== VWFA domain-containing protein (CHLRE_03g207400v5) in Chlamydomonas reinhardtii ==

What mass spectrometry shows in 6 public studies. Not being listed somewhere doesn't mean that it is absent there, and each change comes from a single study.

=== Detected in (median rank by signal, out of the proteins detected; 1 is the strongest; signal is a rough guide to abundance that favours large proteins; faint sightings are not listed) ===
• cultured cells: no. 1700 of 5000 (4 studies, 620 to 1800)

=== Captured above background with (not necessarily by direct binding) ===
• anti-HA pull-downs from Chlamydomonas reinhardtii cells; HA-tagged uS3 pull-down (chloramphenicol) vs wild-type untagged control pull-down: 13-fold (n=3)
• anti-HA pull-downs of plastid ribosomes (uL5c-HA) from Chlamydomonas reinhardtii CC-1690 cells vs anti-HA pull-downs from Chlamydomonas reinhardtii CC-1690 cells without HA-tagged protein; uL5c-HA pull-down vs untagged control, both at 25 °C: 28-fold (n=3)